QQT2 GPN-loop GTPase QQT2 in Arabidopsis thaliana

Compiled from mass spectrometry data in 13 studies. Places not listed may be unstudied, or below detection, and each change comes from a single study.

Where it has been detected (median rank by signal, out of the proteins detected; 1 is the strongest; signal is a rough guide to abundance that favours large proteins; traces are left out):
- mature pollen — #1000 of 3700 (1 study)
- root — #3200 of 7600 (3 studies, 2200 to 3900)
- shoot — #3100 of 6100 (2 studies, 2900 to 3400)
- seedling — #3200 of 5400 (5 studies, 2200 to 4400)
- seed — #4000 of 7800 (1 study)
- whole plant — #4000 of 7700 (2 studies, 2600 to 5500)

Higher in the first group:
- ciaf1-1 mutant vs wild type Col-0 — leaves of mature rosette of Arabidopsis thaliana — 1.3× (n=2)
- carbon starvation vs control with carbon, in atg5 knockout — Arabidopsis thaliana plants — 5.3× (n=4)

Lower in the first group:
- imbibed (48 h) vs after-ripened seeds, monosomal fraction — seeds of Arabidopsis thaliana accession Cvi-0 — 2.3× (n=3)
- nitrogen starvation vs control with nitrogen — Arabidopsis thaliana Col-0 plants — 1.9× (n=4)